**5578729 – Diazepam binding inhibitor, putative in Aedes aegypti**

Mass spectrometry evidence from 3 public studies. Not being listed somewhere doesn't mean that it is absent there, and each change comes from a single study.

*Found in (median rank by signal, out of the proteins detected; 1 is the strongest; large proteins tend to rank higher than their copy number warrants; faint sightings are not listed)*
- larva [no. 420 of 860 (1 study)]
- embryo (Aedes aegypti with Wolbachia pipientis) [no. 490 of 1000 (1 study)]
- Aag-2 cells [no. 790 of 1400 (1 study)]
- testis (Aedes aegypti with Wolbachia pipientis) [no. 1500 of 2400 (1 study)]